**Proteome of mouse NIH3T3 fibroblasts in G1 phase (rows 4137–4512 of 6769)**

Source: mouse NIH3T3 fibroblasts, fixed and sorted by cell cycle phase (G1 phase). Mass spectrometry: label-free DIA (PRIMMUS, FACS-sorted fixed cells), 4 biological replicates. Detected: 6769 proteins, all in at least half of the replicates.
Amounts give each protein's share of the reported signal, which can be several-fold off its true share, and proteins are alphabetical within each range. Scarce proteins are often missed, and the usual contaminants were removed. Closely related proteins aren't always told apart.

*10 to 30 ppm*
Acp6, Lysophosphatidic acid phosphatase type 6 [Q8BP40]
Acyp2, Acylphosphatase-2 [P56375]
Adgre5, Adhesion G protein-coupled receptor E5 [Q9Z0M6]
Adgrl2, Adhesion G protein-coupled receptor L2 [Q8JZZ7]
Adprs, ADP-ribosylhydrolase ARH3 [Q8CG72]
Afap1, Actin filament-associated protein 1 [Q80YS6]
Aftph, Aftiphilin [Q80WT5]
Ago1, Protein argonaute-1 [Q8CJG1]
Ajuba, LIM domain-containing protein ajuba [Q91XC0]
Akap9, A-kinase anchor protein 9 [Q70FJ1]
Akr1b7, Aldo-keto reductase family 1 member B7 [P21300]
Alg10b, Dol-P-Glc:Glc(2)Man(9)GlcNAc(2)-PP-Dol alpha-1,2-glucosyltransferase [Q3UGP8]
Alg11, GDP-Man:Man(3)GlcNAc(2)-PP-Dol alpha-1,2-mannosyltransferase [Q3TZM9]
Alg8, Dolichyl pyrophosphate Glc1Man9GlcNAc2 alpha-1,3-glucosyltransferase [Q6P8H8]
Alms1, Centrosome-associated protein ALMS1 [Q8K4E0]
Ampd3, AMP deaminase 3 [O08739]
Ankrd28, Serine/threonine-protein phosphatase 6 regulatory ankyrin repeat subunit A [Q505D1]
Ap3m2, AP-3 complex subunit mu-2 [Q8R2R9]
Apaf1, Apoptotic protease-activating factor 1 [O88879]
Arhgap29, Rho GTPase-activating protein 29 [Q8CGF1]
Arhgef12, Rho guanine nucleotide exchange factor 12 [Q8R4H2]
Arid1b, AT-rich interactive domain-containing protein 1B [E9Q4N7]
Arl2bp, ADP-ribosylation factor-like protein 2-binding protein [Q9D385]
Armt1, Damage-control phosphatase ARMT1 [A6H630]
Arnt, Aryl hydrocarbon receptor nuclear translocator [P53762]
Atad2, ATPase family AAA domain-containing protein 2 [Q8CDM1]
Atp6ap1, V-type proton ATPase subunit S1 [Q9R1Q9]
Atpaf2, ATP synthase mitochondrial F1 complex assembly factor 2 [Q91YY4]
Bad, Bcl2-associated agonist of cell death [Q61337]
Bag1, BAG family molecular chaperone regulator 1 [Q60739]
Bcas3, BCAS3 microtubule associated cell migration factor [Q8CCN5]
Bid, BH3-interacting domain death agonist [P70444]
Bmp2k, BMP-2-inducible protein kinase [Q91Z96]
Bnip2, BCL2/adenovirus E1B 19 kDa protein-interacting protein 2 [O54940]
Bphl, Serine hydrolase BPHL [Q8R164]
Brcc3, Lys-63-specific deubiquitinase BRCC36 [P46737]
Brd1, Bromodomain-containing protein 1 [G5E8P1]
Brd7, Bromodomain-containing protein 7 [O88665]
Cacna2d1, Voltage-dependent calcium channel subunit alpha-2/delta-1 [O08532]
Carmil1, F-actin-uncapping protein LRRC16A [Q6EDY6]
Casp12, Caspase-12 [O08736]
Cav2, Caveolin-2 [Q9WVC3]
Cbx4, E3 SUMO-protein ligase CBX4 [O55187]
Cbx8, Chromobox protein homolog 8 [Q9QXV1]
Ccdc134, Coiled-coil domain-containing protein 134 [Q8C7V8]
Ccnl1, Cyclin-L1 [Q52KE7]
Cdca8, Borealin [Q8BHX3]
Cdk8, Cyclin-dependent kinase 8 [Q8R3L8]
Cdkn2aip, CDKN2A-interacting protein [Q8BI72]
Cenph, Centromere protein H [Q9QYM8]
Cep95, Centrosomal protein of 95 kDa [Q8BVV7]
Cert1, Ceramide transfer protein [Q9EQG9]
Chek1, Serine/threonine-protein kinase Chk1 [O35280]
Chmp7, Charged multivesicular body protein 7 [Q8R1T1]
Chst12, Carbohydrate sulfotransferase 12 [Q99LL3]
Churc1, Protein Churchill [Q6DG52]
Ciao1, Probable cytosolic iron-sulfur protein assembly protein CIAO1 [Q99KN2]
Ciao2a, Cytosolic iron-sulfur assembly component 2A [Q9DCL2]
Ckap2, Cytoskeleton-associated protein 2 [Q3V1H1]
Clasp2, CLIP-associating protein 2 [Q8BRT1]
Clk3, Dual specificity protein kinase CLK3 [O35492]
Cmas, N-acylneuraminate cytidylyltransferase [Q99KK2]
Coil, Coilin [Q5SU73]
Col8a1, Collagen alpha-1(VIII) chain [Q00780]
Cpsf4, Cleavage and polyadenylation specificity factor subunit 4 [Q8BQZ5]
Cr1l, Complement component receptor 1-like protein [Q64735]
Crebbp, Histone lysine acetyltransferase CREBBP [P45481]
Cryab, Alpha-crystallin B chain [P23927]
Cst3, Cystatin-C [P21460]
Ctc1, CST complex subunit CTC1 [Q5SUQ9]
Ctcf, Transcriptional repressor CTCF [Q61164]
Custos, Protein CUSTOS [Q3UY34]
Daxx, Death domain-associated protein 6 [O35613]
Dck, Deoxycytidine kinase [P43346]
Dcp2, m7GpppN-mRNA hydrolase [Q9CYC6]
Ddhd2, Triacylglycerol hydrolase DDHD2 [Q80Y98]
Ddx55, ATP-dependent RNA helicase DDX55 [Q6ZPL9]
Dennd2a, DENN domain-containing protein 2A [Q8C4S8]
Dhrs13, Dehydrogenase/reductase SDR family member 13 [Q5SS80]
Dhx40, Probable ATP-dependent RNA helicase DHX40 [Q6PE54]
Dnajc15, DnaJ homolog subfamily C member 15 [Q78YY6]
Dnajc21, DnaJ homolog subfamily C member 21 [E9Q8D0]
Dnph1, 5-hydroxymethyl-dUMP N-hydrolase [Q80VJ3]
Dnttip1, Deoxynucleotidyltransferase terminal-interacting protein 1 [Q99LB0]
Dsn1, Kinetochore-associated protein DSN1 homolog [Q9CYC5]
Dtd1, D-aminoacyl-tRNA deacylase 1 [Q9DD18]
Ebag9, Receptor-binding cancer antigen expressed on SiSo cells [Q9D0V7]
Ech1, Delta(3,5)-Delta(2,4)-dienoyl-CoA isomerase, mitochondrial [O35459]
Eef1a2, Elongation factor 1-alpha 2 [P62631]
Efr3a, Protein EFR3 homolog A [Q8BG67]
Ehmt1, Histone-lysine N-methyltransferase EHMT1 [Q5DW34]
Ell, RNA polymerase II elongation factor ELL [O08856]
Eloa, Elongin-A [Q8CB77]
Elp5, Elongator complex protein 5 [Q99L85]
Endod1, Endonuclease domain-containing 1 protein [Q8C522]
Eno2, Gamma-enolase [P17183]
Ephx2, Bifunctional epoxide hydrolase 2 [P34914]
Ercc3, General transcription and DNA repair factor IIH helicase/translocase subunit XPB [P49135]
Ergic2, Endoplasmic reticulum-Golgi intermediate compartment protein 2 [Q9CR89]
Ess2, Splicing factor ESS-2 homolog [O70279]
Etnk1, Ethanolamine kinase 1 [Q9D4V0]
Exosc1, Exosome complex component CSL4 [Q9DAA6]
Exosc4, Exosome complex component RRP41 [Q921I9]
Ezh2, Histone-lysine N-methyltransferase EZH2 [Q61188]
Fam107b, Protein FAM107B [Q3TGF2]
Fam118b, Protein FAM118B [Q8C569]
Fam76b, Protein FAM76B [Q80XP8]
Fbxl19, F-box/LRR-repeat protein 19 [Q6PB97]
Fbxo11, F-box only protein 11 [Q7TPD1]
Fbxo4, F-box only protein 4 [Q8CHQ0]
Fhip2a, FHF complex subunit HOOK interacting protein 2A [Q8CDM8]
Fkbp7, Peptidyl-prolyl cis-trans isomerase FKBP7 [O54998]
Fntb, Protein farnesyltransferase subunit beta [Q8K2I1]
Focad, Focadhesin [A2AKG8]
Frmd6, FERM domain-containing protein 6 [Q8C0V9]
Frmd8, FERM domain-containing protein 8 [Q3UFK8]
Fry, Protein furry homolog [E9Q8I9]
Fxn, Frataxin, mitochondrial [O35943]
Gabpb2, GA-binding protein subunit beta-2 [P81069]
Gale, UDP-glucose 4-epimerase [Q8R059]
Gas1, Growth arrest-specific protein 1 [Q01721]
Gbp2, Guanylate-binding protein 2 [Q9Z0E6]
Gins4, DNA replication complex GINS protein SLD5 [Q99LZ3]
Gja1, Gap junction alpha-1 protein [P23242]
Gle1, mRNA export factor GLE1 [Q8R322]
Gltp, Glycolipid transfer protein [Q9JL62]
Gmeb2, Glucocorticoid modulatory element-binding protein 2 [P58929]
Gne, Bifunctional UDP-N-acetylglucosamine 2-epimerase/N-acetylmannosamine kinase [Q91WG8]
Golga1, Golgin subfamily A member 1 [Q9CW79]
Golm1, Golgi membrane protein 1 [Q91XA2]
Golt1b, Vesicle transport protein GOT1B [Q9CR60]
Gosr1, Golgi SNAP receptor complex member 1 [O88630]
Gpalpp1, GPALPP motifs-containing protein 1 [Q69ZC8]
Gpsm1, G-protein-signaling modulator 1 [Q6IR34]
Grcc10, Protein C10 [O35127]
Gripap1, GRIP1-associated protein 1 [Q8VD04]
Haspin, Serine/threonine-protein kinase haspin [Q9Z0R0]
Haus3, HAUS augmin-like complex subunit 3 [Q8QZX2]
Haus5, HAUS augmin-like complex subunit 5 [Q9D786]
Haus7, HAUS augmin-like complex subunit 7 [Q8BKT8]
Hdhd2, Haloacid dehalogenase-like hydrolase domain-containing protein 2 [Q3UGR5]
Hectd3, E3 ubiquitin-protein ligase HECTD3 [Q3U487]
Helb, DNA helicase B [Q6NVF4]
Hif1an, Hypoxia-inducible factor 1-alpha inhibitor [Q8BLR9]
Hras, GTPase HRas [Q61411]
Hrob, Homologous recombination OB-fold protein [Q32P12]
Hsf1, Heat shock factor protein 1 [P38532]
Hycc1, Hyccin [Q6P9N1]
Iah1, Isoamyl acetate-hydrolyzing esterase 1 homolog [Q9DB29]
Id1, DNA-binding protein inhibitor ID-1 [P20067]
Ifi35, Interferon-induced 35 kDa protein homolog [Q9D8C4]
Iglon5, IgLON family member 5 [Q8HW98]
Inip, SOSS complex subunit C [Q3TXT3]
IntS13, Integrator complex subunit 13 [Q8QZV7]
Ipo13, Importin-13 [Q8K0C1]
Iqsec1, IQ motif and SEC7 domain-containing protein 1 [Q8R0S2]
Irgm1, Immunity-related GTPase family M protein 1 [Q60766]
Isca1, Iron-sulfur cluster assembly 1 homolog, mitochondrial [Q9D924]
Isg20, Interferon-stimulated gene 20 kDa protein [Q9JL16]
Kdm4a, Lysine-specific demethylase 4A [Q8BW72]
Kif1c, Kinesin-like protein KIF1C [O35071]
Kif23, Kinesin-like protein KIF23 [E9Q5G3]
Kif3b, Kinesin-like protein KIF3B [Q61771]
Klc4, Kinesin light chain 4 [Q9DBS5]
Kri1, Protein KRI1 homolog [Q8VDQ9]
L2hgdh, L-2-hydroxyglutarate dehydrogenase, mitochondrial [Q91YP0]
Lats1, Serine/threonine-protein kinase LATS1 [Q8BYR2]
Lifr, Leukemia inhibitory factor receptor [P42703]
Lman2l, VIP36-like protein [P59481]
Loxl1, Lysyl oxidase homolog 1 [P97873]
Lrch1, Leucine-rich repeat and calponin homology domain-containing protein 1 [P62046]
Lrch4, Leucine-rich repeat and calponin homology domain-containing protein 4 [Q921G6]
Lrrk2, Leucine-rich repeat serine/threonine-protein kinase 2 [Q5S006]
Maff, Transcription factor MafF [O54791]
Maged1, Melanoma-associated antigen D1 [Q9QYH6]
Magi3, Membrane-associated guanylate kinase, WW and PDZ domain-containing protein 3 [Q9EQJ9]
Man2b1, Lysosomal alpha-mannosidase [O09159]
Mapk7, Mitogen-activated protein kinase 7 [Q9WVS8]
Marchf5, E3 ubiquitin-protein ligase MARCHF5 [Q3KNM2]
Mbnl2, Muscleblind-like protein 2 [Q8C181]
Mccc1, Methylcrotonoyl-CoA carboxylase subunit alpha, mitochondrial [Q99MR8]
Med22, Mediator of RNA polymerase II transcription subunit 22 [Q62276]
Med28, Mediator of RNA polymerase II transcription subunit 28 [Q920D3]
Meis1, Homeobox protein Meis1 [Q60954]
Mfn1, Mitofusin-1 [Q811U4]
Mfn2, Mitofusin-2 [Q80U63]
Mgmt, Methylated-DNA--protein-cysteine methyltransferase [P26187]
Micu2, Calcium uptake protein 2, mitochondrial [Q8CD10]
Mif4gd, MIF4G domain-containing protein [Q3UBZ5]
Mink1, Misshapen-like kinase 1 [Q9JM52]
Mios, GATOR2 complex protein MIOS [Q8VE19]
Mkrn2, E3 ubiquitin-protein ligase makorin-2 [Q9ERV1]
Mmp2, 72 kDa type IV collagenase [P33434]
Mms22l, Protein MMS22-like [B1AUR6]
Mphosph6, M-phase phosphoprotein 6 [Q9D1Q1]
Mphosph8, M-phase phosphoprotein 8 [Q3TYA6]
Mras, Ras-related protein M-Ras [O08989]
Mrpl53, Large ribosomal subunit protein mL53 [Q9D1H8]
Mrps17, Small ribosomal subunit protein uS17m [Q9CQE3]
Mrps33, Small ribosomal subunit protein mS33 [Q9D2R8]
Mtcl1, Microtubule cross-linking factor 1 [Q3UHU5]
Mthfsd, Methenyltetrahydrofolate synthase domain-containing protein [Q3URQ7]
Mtmr10, Myotubularin-related protein 10 [Q7TPM9]
Mtpap, Poly(A) RNA polymerase, mitochondrial [Q9D0D3]
N4bp1, NEDD4-binding protein 1 [Q6A037]
Nadk2, NAD kinase 2, mitochondrial [Q8C5H8]
Naga, Alpha-N-acetylgalactosaminidase [Q9QWR8]
Nav1, Neuron navigator 1 [Q8CH77]
Ncor1, Nuclear receptor corepressor 1 [Q60974]
Ncs1, Neuronal calcium sensor 1 [Q8BNY6]
Ndufa5, NADH dehydrogenase [ubiquinone] 1 alpha subcomplex subunit 5 [Q9CPP6]
Ndufab1, Acyl carrier protein, mitochondrial [Q9CR21]
Ndufaf1, Complex I intermediate-associated protein 30, mitochondrial [Q9CWX2]
Ndufaf4, NADH dehydrogenase [ubiquinone] 1 alpha subcomplex assembly factor 4 [Q9D1H6]
Ndufb4, NADH dehydrogenase [ubiquinone] 1 beta subcomplex subunit 4 [Q9CQC7]
Ndufb6, NADH dehydrogenase [ubiquinone] 1 beta subcomplex subunit 6 [Q3UIU2]
Neu1, Sialidase-1 [O35657]
Nfkbib, NF-kappa-B inhibitor beta [Q60778]
Nfya, Nuclear transcription factor Y subunit alpha [P23708]
Ngrn, Neugrin [Q99KS2]
Nhlrc2, NHL repeat-containing protein 2 [Q8BZW8]
Nid2, Nidogen-2 [O88322]
Nmi, N-myc-interactor [O35309]
Noa1, Nitric oxide-associated protein 1 [Q9JJG9]
Nsd3, Histone-lysine N-methyltransferase NSD3 [Q6P2L6]
Nsmce3, Non-structural maintenance of chromosomes element 3 homolog [Q9CPR8]
Nt5c3a, Cytosolic 5'-nucleotidase 3A [Q9D020]
Oard1, ADP-ribose glycohydrolase OARD1 [Q8R5F3]
Opa3, Optic atrophy 3 protein homolog [Q505D7]
Orc3, Origin recognition complex subunit 3 [Q9JK30]
Orc4, Origin recognition complex subunit 4 [O88708]
Otud6b, Deubiquitinase OTUD6B [Q8K2H2]
Pak3, Serine/threonine-protein kinase PAK 3 [Q61036]
Pank2, Pantothenate kinase 2, mitochondrial [Q7M753]
Parg, Poly(ADP-ribose) glycohydrolase [O88622]
Paxbp1, PAX3- and PAX7-binding protein 1 [P58501]
Pcdhga4, Protocadherin gamma-A4 [Q91XY4]
Pcid2, PCI domain-containing protein 2 [Q8BFV2]
Pcnt, Pericentrin [P48725]
Pdf, Peptide deformylase, mitochondrial [S4R2K0]
Pdk1, [Pyruvate dehydrogenase (acetyl-transferring)] kinase isozyme 1, mitochondrial [Q8BFP9]
Pdp1, [Pyruvate dehydrogenase [acetyl-transferring]]-phosphatase 1, mitochondrial [Q3UV70]
Pear1, Platelet endothelial aggregation receptor 1 [Q8VIK5]
Pgm3, Phosphoacetylglucosamine mutase [Q9CYR6]
Pgs1, CDP-diacylglycerol--glycerol-3-phosphate 3-phosphatidyltransferase, mitochondrial [Q8BHF7]
Phc2, Polyhomeotic-like protein 2 [Q9QWH1]
Phka2, Phosphorylase b kinase regulatory subunit alpha, liver isoform [Q8BWJ3]
Phkb, Phosphorylase b kinase regulatory subunit beta [Q7TSH2]
Piezo1, Piezo-type mechanosensitive ion channel component 1 [E2JF22]
Pik3r4, Phosphoinositide 3-kinase regulatory subunit 4 [Q8VD65]
Plaur, Urokinase plasminogen activator surface receptor [P35456]
Plekhh2, Pleckstrin homology domain-containing family H member 2 [Q8C115]
Pnisr, Arginine/serine-rich protein PNISR [A2AJT4]
Polb, DNA polymerase beta [Q8K409]
Pole4, DNA polymerase epsilon subunit 4 [Q9CQ36]
Polr1e, DNA-directed RNA polymerase I subunit RPA49 [Q8K202]
Polr2j, DNA-directed RNA polymerase II subunit RPB11 [O08740]
Polr3e, DNA-directed RNA polymerase III subunit RPC5 [Q9CZT4]
Polrmt, DNA-directed RNA polymerase, mitochondrial [Q8BKF1]
Pop4, Ribonuclease P protein subunit p29 [Q9CR08]
Ppif, Peptidyl-prolyl cis-trans isomerase F, mitochondrial [Q99KR7]
Ppp1r11, E3 ubiquitin-protein ligase PPP1R11 [Q8K1L5]
Ppp1r12b, Protein phosphatase 1 regulatory subunit 12B [Q8BG95]
Ppp4r3b, Serine/threonine-protein phosphatase 4 regulatory subunit 3B [Q922R5]
Prkrip1, PRKR-interacting protein 1 [Q9CWV6]
Prpf18, Pre-mRNA-splicing factor 18 [Q8BM39]
Ptges2, Prostaglandin E synthase 2 [Q8BWM0]
Ptpra, Receptor-type tyrosine-protein phosphatase alpha [P18052]
Pxdn, Peroxidasin homolog [Q3UQ28]
Qsox2, Sulfhydryl oxidase 2 [Q3TMX7]
Rab13, Ras-related protein Rab-13 [Q9DD03]
Rabepk, Rab9 effector protein with kelch motifs [Q8VCH5]
Rad1, Cell cycle checkpoint protein RAD1 [Q9QWZ1]
Rad51ap1, RAD51-associated protein 1 [Q8C551]
Ranbp10, Ran-binding protein 10 [Q6VN19]
Rap2a, Ras-related protein Rap-2a [Q80ZJ1]
Rapgef2, Rap guanine nucleotide exchange factor 2 [Q8CHG7]
Rars2, Probable arginine--tRNA ligase, mitochondrial [Q3U186]
Rassf2, Ras association domain-containing protein 2 [Q8BMS9]
Rb1cc1, RB1-inducible coiled-coil protein 1 [Q9ESK9]
Rigi, Antiviral innate immune response receptor RIG-I [Q6Q899]
Rint1, RAD50-interacting protein 1 [Q8BZ36]
Riok3, Serine/threonine-protein kinase RIO3 [Q9DBU3]
Rnf14, E3 ubiquitin-protein ligase RNF14 [Q9JI90]
Rpap2, Putative RNA polymerase II subunit B1 CTD phosphatase Rpap2 [Q8VC34]
Rpf1, Ribosome production factor 1 [Q7TND5]
Rpusd4, Pseudouridylate synthase RPUSD4, mitochondrial [Q9CWX4]
Rsrc2, Arginine/serine-rich coiled-coil protein 2 [A2RTL5]
Rxra, Retinoic acid receptor RXR-alpha [P28700]
Samd4a, Protein Smaug homolog 1 [Q8CBY1]
Scaf4, SR-related and CTD-associated factor 4 [Q7TSH6]
Sdc4, Syndecan-4 [O35988]
Senp7, Sentrin-specific protease 7 [Q8BUH8]
Serhl, Serine hydrolase-like protein [Q9EPB5]
Setd1a, Histone-lysine N-methyltransferase SETD1A [E9PYH6]
Sgpp1, Sphingosine-1-phosphate phosphatase 1 [Q9JI99]
Sipa1l2, Signal-induced proliferation-associated 1-like protein 2 [Q80TE4]
Slc25a22, Mitochondrial glutamate carrier 1 [Q9D6M3]
Slc38a1, Sodium-coupled neutral amino acid symporter 1 [Q8K2P7]
Slc39a10, Zinc transporter ZIP10 [Q6P5F6]
Slc7a6os, Probable RNA polymerase II nuclear localization protein SLC7A6OS [Q7TPE5]
Slc9a6, Sodium/hydrogen exchanger 6 [A1L3P4]
Slc9a8, Sodium/hydrogen exchanger 8 [Q8R4D1]
Smad1, Mothers against decapentaplegic homolog 1 [P70340]
Smarcd3, SWI/SNF-related matrix-associated actin-dependent regulator of chromatin subfamily D member 3 [Q6P9Z1]
Smc5, Structural maintenance of chromosomes protein 5 [Q8CG46]
Smg1, Serine/threonine-protein kinase SMG1 [Q8BKX6]
Spen, Msx2-interacting protein [Q62504]
Spg21, Maspardin [Q9CQC8]
Spg7, Mitochondrial inner membrane m-AAA protease component paraplegin [Q3ULF4]
Sra1, Steroid receptor RNA activator 1 [Q80VJ2]
St3gal2, CMP-N-acetylneuraminate-beta-galactosamide-alpha-2,3-sialyltransferase 2 [Q11204]
Stambp, STAM-binding protein [Q9CQ26]
Stard13, StAR-related lipid transfer protein 13 [Q923Q2]
Stat5b, Signal transducer and activator of transcription 5B [P42232]
Sting1, Stimulator of interferon genes protein [Q3TBT3]
Stk26, Serine/threonine-protein kinase 26 [Q99JT2]
Suox, Sulfite oxidase, mitochondrial [Q8R086]
Synj2, Synaptojanin-2 [Q9D2G5]
Synrg, Synergin gamma [Q5SV85]
Tacc2, Transforming acidic coiled-coil-containing protein 2 [Q9JJG0]
Taf10, Transcription initiation factor TFIID subunit 10 [Q8K0H5]
Taf9, Transcription initiation factor TFIID subunit 9 [Q8VI33]
Tanc1, Protein TANC1 [Q0VGY8]
Tango6, Transport and Golgi organization protein 6 homolog [Q8C3S2]
Tars2, Threonine--tRNA ligase, mitochondrial [Q3UQ84]
Tars3, Threonine--tRNA ligase 2, cytoplasmic [Q8BLY2]
Tbc1d9b, TBC1 domain family member 9B [Q5SVR0]
Tcaf2, TRPM8 channel-associated factor 2 [Q921K8]
Tcf20, Transcription factor 20 [Q9EPQ8]
Tdg, G/T mismatch-specific thymine DNA glycosylase [P56581]
Tdrkh, Tudor and KH domain-containing protein [Q80VL1]
Terf2ip, Telomeric repeat-binding factor 2-interacting protein 1 [Q91VL8]
Tgfbr3, Transforming growth factor beta receptor type 3 [O88393]
Thbd, Thrombomodulin [P15306]
Tipin, TIMELESS-interacting protein [Q91WA1]
Tm9sf1, Transmembrane 9 superfamily member 1 [Q9DBU0]
Tmed1, Transmembrane emp24 domain-containing protein 1 [Q3V009]
Tmem131, Transmembrane protein 131 [O70472]
Tmem59, Transmembrane protein 59 [Q9QY73]
Tmem70, Transmembrane protein 70, mitochondrial [Q921N7]
Top3b, DNA topoisomerase 3-beta-1 [Q9Z321]
Tor1a, Torsin-1A [Q9ER39]
Tpx2, Targeting protein for Xklp2 [A2APB8]
Traf2, TNF receptor-associated factor 2 [P39429]
Traf3ip2, E3 ubiquitin ligase TRAF3IP2 [Q8N7N6]
Traf5, TNF receptor-associated factor 5 [P70191]
Trappc11, Trafficking protein particle complex subunit 11 [B2RXC1]
Trmt1l, tRNA (guanine(27)-N(2))-dimethyltransferase [A2RSY6]
Tsen2, tRNA-splicing endonuclease subunit Sen2 [Q6P7W5]
Tsr3, 18S rRNA aminocarboxypropyltransferase [Q5HZH2]
Txnrd2, Thioredoxin reductase 2, mitochondrial [Q9JLT4]
Uckl1, Uridine-cytidine kinase-like 1 [Q91YL3]
Uimc1, BRCA1-A complex subunit RAP80 [Q5U5Q9]
Usp26, Ubiquitin carboxyl-terminal hydrolase 26 [Q99MX1]
Usp32, Ubiquitin carboxyl-terminal hydrolase 32 [F8VPZ3]
Usp34, Ubiquitin carboxyl-terminal hydrolase 34 [Q6ZQ93]
Usp36, Ubiquitin carboxyl-terminal hydrolase 36 [B1AQJ2]
Vac14, Protein VAC14 homolog [Q80WQ2]
Vkorc1l1, Vitamin K epoxide reductase complex subunit 1-like protein 1 [Q6TEK5]
Vma22, Vacuolar ATPase assembly protein VMA22 [Q8VE99]
Vps33a, Vacuolar protein sorting-associated protein 33A [Q9D2N9]
Vps39, Vam6/Vps39-like protein [Q8R5L3]
Vps41, Vacuolar protein sorting-associated protein 41 homolog [Q5KU39]
Wac, WW domain-containing adapter protein with coiled-coil [Q924H7]
Wdr37, WD repeat-containing protein 37 [Q8CBE3]
Wdr44, WD repeat-containing protein 44 [Q6NVE8]
Xpo6, Exportin-6 [Q924Z6]
Xrcc4, DNA repair protein XRCC4 [Q924T3]
Zdhhc20, Palmitoyltransferase ZDHHC20 [Q5Y5T1]
Zfyve1, Zinc finger FYVE domain-containing protein 1 [Q810J8]
Zfyve16, Zinc finger FYVE domain-containing protein 16 [Q80U44]
Zmiz2, Zinc finger MIZ domain-containing protein 2 [Q8CIE2]
Znf385a, Zinc finger protein 385A [Q8VD12]
Znf830, Zinc finger protein 830 [Q8R1N0]
Znhit2, Zinc finger HIT domain-containing protein 2 [Q9QY66]